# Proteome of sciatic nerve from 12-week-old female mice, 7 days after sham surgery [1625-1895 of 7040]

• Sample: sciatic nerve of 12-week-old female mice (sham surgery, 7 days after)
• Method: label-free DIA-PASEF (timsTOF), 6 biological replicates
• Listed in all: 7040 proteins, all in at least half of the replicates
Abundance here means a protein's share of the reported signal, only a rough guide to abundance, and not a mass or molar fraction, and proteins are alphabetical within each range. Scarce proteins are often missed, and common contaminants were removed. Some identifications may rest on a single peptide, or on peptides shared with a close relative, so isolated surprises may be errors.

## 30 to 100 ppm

| gene | protein name |
| --- | --- |
| Abcd3 | ATP-binding cassette sub-family D member 3 |
| Abhd14b | Putative protein-lysine deacylase ABHD14B |
| Acadsb | Short/branched chain specific acyl-CoA dehydrogenase, mitochondrial |
| Acot10/Acot9 | Acyl-coenzyme A thioesterase 10, mitochondrial |
| Acot9 | Acyl-coenzyme A thioesterase 9, mitochondrial |
| Actl6a | Actin-like protein 6A |
| Actr10 | Actin-related protein 10 |
| Actr1b | Beta-centractin |
| Adam23 | Disintegrin and metalloproteinase domain-containing protein 23 |
| Agk | Acylglycerol kinase, mitochondrial |
| Agpat3 | 1-acyl-sn-glycerol-3-phosphate acyltransferase gamma |
| Aifm1 | Apoptosis-inducing factor 1, mitochondrial |
| Akr1b7/Akr1b8 | Aldo-keto reductase family 1 member B7 |
| Aldh18a1 | Delta-1-pyrroline-5-carboxylate synthase |
| Aldh3b1/Aldh3b2/Aldh3b3 | Aldehyde dehydrogenase family 3 member B1 |
| Aldh5a1 | Succinate-semialdehyde dehydrogenase, mitochondrial |
| Aox3/Xdh | Aldehyde oxidase 3 |
| Ap1g1 | AP-1 complex subunit gamma-1 |
| Ap3d1 | AP-3 complex subunit delta-1 |
| Ap3s1 | AP-3 complex subunit sigma-1 |
| Apex1 | DNA repair nuclease/redox regulator APEX1 |
| Arfip1 | Arfaptin-1 |
| Arl1 | ADP-ribosylation factor-like protein 1 |
| Arpc1a | Actin-related protein 2/3 complex subunit 1A |
| Arrb1 | Beta-arrestin-1 |
| Atp2b2 | Plasma membrane calcium-transporting ATPase 2 |
| Atp5mpl |  |
| Atp6v1d | V-type proton ATPase subunit D |
| Azgp1 | Zinc-alpha-2-glycoprotein |
| Bag5 | BAG family molecular chaperone regulator 5 |
| Banf1 | Barrier-to-autointegration factor |
| Bles03 | UPF0696 protein C11orf68 homolog |
| Bst2 | Bone marrow stromal antigen 2 |
| Bzw1 | eIF5-mimic protein 2 |
| Bzw2 |  |
| Capn5 | Calpain-5 |
| Cdipt | CDP-diacylglycerol--inositol 3-phosphatidyltransferase |
| Cdk5 | Cyclin-dependent kinase 5 |
| Cep170 | Centrosomal protein of 170 kDa |
| Ces1d | Carboxylesterase 1D |
| Chl1 | Neural cell adhesion molecule L1-like protein |
| Chmp2a | Charged multivesicular body protein 2a |
| Chmp6 | Charged multivesicular body protein 6 |
| Clint1 | Clathrin interactor 1 |
| Clptm1 | Putative lipid scramblase CLPTM1 |
| Colgalt1 | Procollagen galactosyltransferase 1 |
| Cops8 | COP9 signalosome complex subunit 8 |
| Coro7 | Coronin-7 |
| Cox6b1 | Cytochrome c oxidase subunit 6B1 |
| Cpsf6 | Cleavage and polyadenylation specificity factor subunit 6 |
| Cpsf7 | Cleavage and polyadenylation specificity factor subunit 7 |
| Cpt1a | Carnitine O-palmitoyltransferase 1, liver isoform |
| Crkl | Crk-like protein |
| Cryzl1 | Quinone oxidoreductase-like protein 1 |
| Csde1 | Cold shock domain-containing protein E1 |
| Csk | Tyrosine-protein kinase CSK |
| Ctsa | Lysosomal protective protein |
| Cttnbp2nl | CTTNBP2 N-terminal-like protein |
| Cul4b | Cullin-4B |
| Cul5 | Cullin-5 |
| Cyb5r1 | NADH-cytochrome b5 reductase 1 |
| Czib | CXXC motif containing zinc binding protein |
| Daam1/Daam2 | Disheveled-associated activator of morphogenesis 1 |
| Dbt | Lipoamide acyltransferase component of branched-chain alpha-keto acid dehydrogenase complex, mitochondrial |
| Dctn3 | Dynactin subunit 3 |
| Dctn4 | Dynactin subunit 4 |
| Ddb1 | DNA damage-binding protein 1 |
| Dek | Protein DEK |
| Dmtn | Dematin |
| Dnaja1 | DnaJ homolog subfamily A member 1 |
| Dnajc3 | DnaJ homolog subfamily C member 3 |
| Dnajc5 | DnaJ homolog subfamily C member 5 |
| Dnm2 | Dynamin-2 |
| Dync1i1 | Cytoplasmic dynein 1 intermediate chain 1 |
| Dynll2 | Dynein light chain 2, cytoplasmic |
| Dynlrb1 | Dynein light chain roadblock-type 1 |
| Ear2 | Eosinophil cationic protein 2 |
| Eea1 | Early endosome antigen 1 |
| Efemp1 | EGF-containing fibulin-like extracellular matrix protein 1 |
| Eif3d | Eukaryotic translation initiation factor 3 subunit D |
| Elmo1/Elmo2 | Engulfment and cell motility protein 1 |
| Emilin2 | EMILIN-2 |
| Entpd1 | Ectonucleoside triphosphate diphosphohydrolase 1 |
| Eps15 | Epidermal growth factor receptor substrate 15 |
| Erg28 | Ergosterol biosynthetic protein 28 homolog |
| Ergic1 | Endoplasmic reticulum-Golgi intermediate compartment protein 1 |
| Erh | Enhancer of rudimentary homolog |
| Erlin2 | Erlin-2 |
| F11r | Junctional adhesion molecule A |
| FAM120A | Constitutive coactivator of PPAR-gamma-like protein 1 |
| Fau | Ubiquitin-like FUBI-ribosomal protein eS30 fusion protein |
| Fbln1 | Fibulin-1 |
| Fech | Ferrochelatase, mitochondrial |
| Fhl2 | Four and a half LIM domains protein 2 |
| Fn3krp | Ketosamine-3-kinase |
| Fnbp1l | Formin-binding protein 1-like |
| Fnta | Protein farnesyltransferase/geranylgeranyltransferase type-1 subunit alpha |
| Fxr2 | RNA-binding protein FXR2 |
| G3bp1 | Ras GTPase-activating protein-binding protein 1 |
| Galk1 | Galactokinase |
| Gas7 | Growth arrest-specific protein 7 |
| Gfus | GDP-L-fucose synthase |
| Ggct | Gamma-glutamylcyclotransferase |
| Git1 | ARF GTPase-activating protein GIT1 |
| Gjb1 | Gap junction beta-1 protein |
| Gnpda2 | Glucosamine-6-phosphate deaminase 2 |
| Gpd2 | Glycerol-3-phosphate dehydrogenase, mitochondrial |
| Gps1 | COP9 signalosome complex subunit 1 |
| Gsk3b | Glycogen synthase kinase-3 beta |
| Gsr | Glutathione reductase, mitochondrial |
| Gstt1 | Glutathione S-transferase theta-1 |
| H2-Aa |  |
| H2-Ab1 |  |
| H6pd | GDH/6PGL endoplasmic bifunctional protein |
| Hcls1 | Hematopoietic lineage cell-specific protein |
| Hdgfl3 | Hepatoma-derived growth factor-related protein 3 |
| Hgs | Hepatocyte growth factor-regulated tyrosine kinase substrate |
| Hibch | 3-hydroxyisobutyryl-CoA hydrolase, mitochondrial |
| Hmga1 | High mobility group protein HMG-I/HMG-Y |
| Hmgcs2 | Hydroxymethylglutaryl-CoA synthase, mitochondrial |
| Hmgn2 | Non-histone chromosomal protein HMG-17 |
| Hnrnph2 | Heterogeneous nuclear ribonucleoprotein H2 |
| Idi1 | Isopentenyl-diphosphate Delta-isomerase 1 |
| Ighv1-61/Ighv1-62-3/Ighv1-72 | Ig heavy chain V region 3 |
| Igsf8 | Immunoglobulin superfamily member 8 |
| Ilf2 | Interleukin enhancer-binding factor 2 |
| Ipo7 | Importin-7 |
| Itga1 | Integrin alpha-1 |
| Jchain | Immunoglobulin J chain |
| Khsrp | Far upstream element-binding protein 2 |
| Kif2a | Kinesin-like protein KIF2A |
| Kpna3 | Importin subunit alpha-4 |
| L1cam | Neural cell adhesion molecule L1 |
| Lactb2 | Endoribonuclease LACTB2 |
| Ldah | Lipid droplet-associated hydrolase |
| Lin7c | Protein lin-7 homolog C |
| Lmnb2 | Lamin-B2 |
| Lonp1 | Lon protease homolog, mitochondrial |
| Macf1 |  |
| Mapk8ip3/Spag9 | C-Jun-amino-terminal kinase-interacting protein 3 |
| Marcksl1 | MARCKS-related protein |
| Mat2a | S-adenosylmethionine synthase isoform type-2 |
| Matn2 | Matrilin-2 |
| Matr3 | Matrin-3 |
| Mecp2 | Methyl-CpG-binding protein 2 |
| Mettl14 | N(6)-adenosine-methyltransferase non-catalytic subunit METTL14 |
| Mgll | Monoglyceride lipase |
| Mgst3 | Glutathione S-transferase 3, mitochondrial |
| Mov10 | Putative helicase MOV-10 |
| Mpdu1 | Mannose-P-dolichol utilization defect 1 protein |
| Mpp1 | 55 kDa erythrocyte membrane protein |
| Mtdh | Protein LYRIC |
| Mthfd1l | Monofunctional C1-tetrahydrofolate synthase, mitochondrial |
| Mxra7 | Matrix-remodeling-associated protein 7 |
| Myh1/Myh3/Myh4/… | Myosin-1 |
| Myh4 | Myosin-4 |
| Myl9 | Myosin regulatory light polypeptide 9 |
| Myo1e/Myo1f | Unconventional myosin-Ie |
| Naa15 | N-alpha-acetyltransferase 15, NatA auxiliary subunit |
| Napb | Beta-soluble NSF attachment protein |
| Naxd | ATP-dependent (S)-NAD(P)H-hydrate dehydratase |
| Ncdn | Neurochondrin |
| Nceh1 | Neutral cholesterol ester hydrolase 1 |
| Ndrg2 | Protein NDRG2 |
| Ndufa11 | NADH dehydrogenase [ubiquinone] 1 alpha subcomplex subunit 11 |
| Ndufaf2 | NADH dehydrogenase [ubiquinone] 1 alpha subcomplex assembly factor 2 |
| Ndufb5 | NADH dehydrogenase [ubiquinone] 1 beta subcomplex subunit 5, mitochondrial |
| Ndufb8 | NADH dehydrogenase [ubiquinone] 1 beta subcomplex subunit 8, mitochondrial |
| Ndufs5 | NADH dehydrogenase [ubiquinone] iron-sulfur protein 5 |
| Necap1 | Adaptin ear-binding coat-associated protein 1 |
| Nherf1 | Na(+)/H(+) exchange regulatory cofactor NHE-RF1 |
| Nol3 | Nucleolar protein 3 |
| Npc1 | NPC intracellular cholesterol transporter 1 |
| Nt5c3b | 7-methylguanosine phosphate-specific 5'-nucleotidase |
| Nudcd1 | NudC domain-containing protein 1 |
| Nudt5 | ADP-sugar pyrophosphatase |
| Opa1 | Dynamin-like GTPase OPA1, mitochondrial |
| Ormdl2/Ormdl3 | ORM1-like protein 2 |
| Ostc | Oligosaccharyltransferase complex subunit OSTC |
| Oxr1 | Oxidation resistance protein 1 |
| Oxsr1 | Serine/threonine-protein kinase OSR1 |
| Palmd | Palmdelphin |
| Parp3 | Protein mono-ADP-ribosyltransferase PARP3 |
| Pcyt1a/Pcyt1b | Choline-phosphate cytidylyltransferase A |
| Pcyt2 | Ethanolamine-phosphate cytidylyltransferase |
| Pdlim4 | PDZ and LIM domain protein 4 |
| Pdlim5 | PDZ and LIM domain protein 5 |
| Pelo | Protein pelota homolog |
| Phyhipl | Phytanoyl-CoA hydroxylase-interacting protein-like |
| Pin1 | Peptidyl-prolyl cis-trans isomerase NIMA-interacting 1 |
| Pip5k1c | Phosphatidylinositol 4-phosphate 5-kinase type-1 gamma |
| Pitrm1 | Presequence protease, mitochondrial |
| Pld4 | 5'-3' exonuclease PLD4 |
| Plekhb1 | Pleckstrin homology domain-containing family B member 1 |
| Plxna1 | Plexin-A1 |
| Pmm2 | Phosphomannomutase 2 |
| Pon3 | Serum paraoxonase/lactonase 3 |
| Ppm1a | Protein phosphatase 1A |
| Ppm1f | Protein phosphatase 1F |
| Ppp1cc | Serine/threonine-protein phosphatase PP1-gamma catalytic subunit |
| Ppp1r18 | Phostensin |
| Ppp1r2 | Protein phosphatase inhibitor 2 |
| Ppt1 | Palmitoyl-protein thioesterase 1 |
| Prkra | Interferon-inducible double-stranded RNA-dependent protein kinase activator A |
| Prmt1 | Protein arginine N-methyltransferase 1 |
| Prpf8 | Pre-mRNA-processing-splicing factor 8 |
| Prpsap1/Prpsap2 | Phosphoribosyl pyrophosphate synthase-associated protein 1 |
| Psmb8 | Proteasome subunit beta type-8 |
| Psmd14 | 26S proteasome non-ATPase regulatory subunit 14 |
| Psmd7 | 26S proteasome non-ATPase regulatory subunit 7 |
| Ptgfrn | Prostaglandin F2 receptor negative regulator |
| Ptgis | Prostacyclin synthase |
| Ptgr2 | Prostaglandin reductase 2 |
| Pycr1/Pycr2 | Pyrroline-5-carboxylate reductase 1, mitochondrial |
| Raly | RNA-binding protein Raly |
| Rap2b | Ras-related protein Rap-2b |
| Rbbp4 | Histone-binding protein RBBP4 |
| Rcc2 | Protein RCC2 |
| Rdh11 | Retinol dehydrogenase 11 |
| Rnpep | Aminopeptidase B |
| Rock2 | Rho-associated protein kinase 2 |
| Rpl38 | Large ribosomal subunit protein eL38 |
| Rps29 | Small ribosomal subunit protein uS14 |
| Scpep1 | Retinoid-inducible serine carboxypeptidase |
| Selenof | Selenoprotein F |
| Serinc5 | Serine incorporator 5 |
| Sh3gl2 | Endophilin-A1 |
| Sh3glb1 | Endophilin-B1 |
| Shmt2 | Serine hydroxymethyltransferase, mitochondrial |
| Sigmar1 | Sigma non-opioid intracellular receptor 1 |
| Sirpa | Tyrosine-protein phosphatase non-receptor type substrate 1 |
| Slc25a10 | Mitochondrial dicarboxylate carrier |
| Slc7a5 | Large neutral amino acids transporter small subunit 1 |
| Smc1a | Structural maintenance of chromosomes protein 1A |
| Snrpa1 | U2 small nuclear ribonucleoprotein A' |
| Snrpd1 | Small nuclear ribonucleoprotein Sm D1 |
| Snx7 | Sorting nexin-7 |
| Spart | Spartin |
| Srsf5 | Serine/arginine-rich splicing factor 5 |
| Stam | Signal transducing adapter molecule 1 |
| Stk24 | Serine/threonine-protein kinase 24 |
| Supt16h | FACT complex subunit SPT16 |
| Sypl1 | Synaptophysin-like protein 1 |
| Tbcd | Tubulin-specific chaperone D |
| Tcea1 | Transcription elongation factor A protein 1 |
| Tes | Testin |
| Timm50 | Mitochondrial import inner membrane translocase subunit TIM50 |
| Tjp1 | Tight junction protein 1 |
| Tmed3 | Transmembrane emp24 domain-containing protein 3 |
| Tmed4 | Transmembrane emp24 domain-containing protein 4 |
| Tmed5 | Transmembrane emp24 domain-containing protein 5 |
| Tmx1 | Thioredoxin-related transmembrane protein 1 |
| Tnpo1/Tnpo2 | Transportin-1 |
| Tom1 | Target of Myb1 membrane trafficking protein |
| Tom1l2 | TOM1-like protein 2 |
| Tpd52l2 | Tumor protein D54 |
| Tspan15 | Tetraspanin-15 |
| Txndc17 | Thioredoxin domain-containing protein 17 |
| U2af2 | Splicing factor U2AF 65 kDa subunit |
| Uap1l1 | UDP-N-acetylhexosamine pyrophosphorylase-like protein 1 |
| Uba2 | SUMO-activating enzyme subunit 2 |
| Ube2i | SUMO-conjugating enzyme UBC9 |
| Ube2k | Ubiquitin-conjugating enzyme E2 K |
| Ubl3 | Ubiquitin-like protein 3 |
| Uqcrq | Cytochrome b-c1 complex subunit 8 |
| Vamp1 | Vesicle-associated membrane protein 1 |
| Vps4a/Vps4b | Vacuolar protein sorting-associated protein 4A |
| Vps4b | Vacuolar protein sorting-associated protein 4B |
| Wasf2 | Actin-binding protein WASF2 |
| Wdfy3 | WD repeat and FYVE domain-containing protein 3 |
| Xpnpep1 | Xaa-Pro aminopeptidase 1 |